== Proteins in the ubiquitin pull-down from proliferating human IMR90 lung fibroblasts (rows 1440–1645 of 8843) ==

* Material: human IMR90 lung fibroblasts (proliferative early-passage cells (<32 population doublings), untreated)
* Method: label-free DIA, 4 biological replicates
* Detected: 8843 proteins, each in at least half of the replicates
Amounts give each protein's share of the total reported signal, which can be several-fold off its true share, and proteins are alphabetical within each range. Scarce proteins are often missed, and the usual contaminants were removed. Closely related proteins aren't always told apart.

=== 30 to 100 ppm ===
* ABCF3
* ADISSP
* ADK
* ADSL
* AHCTF1
* AIMP1
* AKAP12
* AKR7A2
* ANP32E
* ANPEP
* ANXA4
* ANXA7
* AP2A2
* AP3B1
* ARFGAP3
* ASPSCR1
* ATP6V0C
* ATP6V1E1
* BANF1
* BPNT1
* CAB39
* CD9
* CD99
* CELF1
* CHORDC1
* CKAP5
* CLGN
* CLIP1
* CNN1
* CNPY2
* CNRIP1
* COPS4
* COPZ1
* CRIM1
* CTSC
* DAB2
* DAZAP1
* DDX39A
* DES
* DHX37
* DIDO1
* DPYSL3
* DPYSL4
* DRG1
* DSP
* DYNC1I2
* DYNLRB1
* EBP
* EDF1
* EIF5B
* EMC7
* ENG
* ERC1
* ERLEC1
* EXOSC5
* FAF2
* FAM91A1
* FAM98A
* FBXO22
* FHOD1
* FKBP2
* FLII
* FLOT2
* FYCO1
* GBF1
* GNA11
* GORAB
* GORASP2
* GPD2
* GSK3B
* GSS
* GTF3C1
* GTPBP4
* HEXA
* HIBCH
* HLA-C
* HMGB3
* HMGN2
* HNRNPH2
* HSD17B10
* HTT
* ILKAP
* KATNAL1
* KLC1
* LRRFIP2
* LSS
* MAGOH
* METAP2
* METTL3
* MGMT
* MICALL2
* MSH2
* MSTO1
* MTHFD2
* MYLK
* MYO1B
* MYO6
* NAA16
* NAA35
* NAA50
* NCKAP1
* NDE1
* NDUFA6
* NDUFS1
* NEDD8-MDP1
* NIPSNAP1
* NNT
* NPC2
* NRBP1
* NSF
* NUMA1
* NUP98
* OSTF1
* PACSIN2
* PALM2AKAP2
* PCIF1
* PCK2
* PCYT2
* PDAP1
* PFKL
* PITRM1
* PLCG1
* PLOD2
* PNP
* PPM1G
* PPME1
* PPP1R12A
* PPP1R18
* PPP1R7
* PPP2R2A
* PRKAR2A
* PRRC1
* PSIP1
* PTGR1
* PTPA
* RAB21
* RAB33B
* RABGGTA
* RAD23A
* RAE1
* RER1
* RGS10
* RIC8A
* RNPEP
* RO60
* RPA2
* RPF2
* RPL22L1
* RPTOR
* RRAS2
* RRM2
* RTCA
* SAR1B
* SDHA
* SF3A1
* SF3A3
* SF3B6
* SH3BGRL
* SH3KBP1
* SLC35B2
* SLC38A5
* SLC7A5
* SMAD3
* SMAP
* SNRPB2
* SNX1
* SNX18
* SON
* SPCS2
* SQLE
* SRI
* SRRM1
* ST3GAL1
* STAT5B
* STK39
* STT3B
* STUB1
* STX10
* SUPT16H
* TCERG1
* TGFB1I1
* TLN2
* TMX1
* TOMM40
* TOP1
* TOR1AIP1
* TPP1
* TRA2A
* TRIM11
* TTYH3
* TWF2
* UBE2Q1
* UBE3C
* UBFD1
* UBL5
* UBQLN1
* UBR3
* UCHL3
* UGGT1
* UQCRC1
* UROD
* VAMP7
* VRK1
* WDR82
* ZCCHC3
* ZNF207